**Heterogeneous nuclear ribonucleoprotein D (AU-rich element RNA binding protein 1, 37kDa), isoform CRA_d (HNRPD), Homo sapiens**

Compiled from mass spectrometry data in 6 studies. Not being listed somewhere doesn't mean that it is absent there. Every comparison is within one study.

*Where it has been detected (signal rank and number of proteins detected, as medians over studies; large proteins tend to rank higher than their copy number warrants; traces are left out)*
• T2 cells — no. 140 of 4700 (1 study)
• hTERT-BJ-5ta fibroblasts — no. 150 of 2300 (1 study)
• coronary artery smooth muscle cells — no. 440 of 3600 (2 studies, 400 to 480)
• mitral valve — no. 240 of 780 (1 study)
• liver microtissues — no. 500 of 1300 (1 study)